## CELE_Y54G11A.2 – Coiled-coil domain-containing protein 25 in Caenorhabditis elegans

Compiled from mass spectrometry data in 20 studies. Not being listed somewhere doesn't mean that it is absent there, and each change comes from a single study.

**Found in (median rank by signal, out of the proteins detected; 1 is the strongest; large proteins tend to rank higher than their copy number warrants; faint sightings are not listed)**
whole body  #1300 of 5100 (5 studies, 990 to 2200)
young adult  #1600 of 5200 (2 studies, 1500 to 1600)
whole animal  #1500 of 4700 (4 studies, 1300 to 1900)
adult worm  #1200 of 2100 (1 study)
embryo  #1300 of 1900 (1 study)
gonad  #1800 of 2700 (1 study)
dauer larva  #2000 of 3100 (1 study)
whole organism  #2400 of 4500 (5 studies, 1600 to 3300)

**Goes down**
day 5 vs day 1 of adulthood, wild type [whole adult C. elegans worms]: 1.6x (n=4)
day 15 vs day 1 of adulthood, wild type [whole adult C. elegans worms]: 1.5x (n=4)

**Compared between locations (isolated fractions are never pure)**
gonad vs intestine, tissue pooled from five worms [Caenorhabditis elegans]: 3.6x higher (n=4)